== Small molecules annotated in a red wine ==

A red wine was analysed in a global foodomics survey of beverages. It was extracted with ethanol and run on reversed-phase liquid chromatography with positive-mode tandem mass spectrometry. Compounds were named by matching their fragment spectra to reference libraries.

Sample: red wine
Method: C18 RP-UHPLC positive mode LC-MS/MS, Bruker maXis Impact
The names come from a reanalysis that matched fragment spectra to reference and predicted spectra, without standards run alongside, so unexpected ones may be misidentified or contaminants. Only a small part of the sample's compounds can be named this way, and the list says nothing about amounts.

Indolelactic acid
N6-Succinyladenosine
Phenylalanine
Tetrahydroharman-3-carboxylic acid

The annotations include the amino acid phenylalanine and the tryptophan-derived fermentation products indolelactic acid and tetrahydroharman-3-carboxylic acid.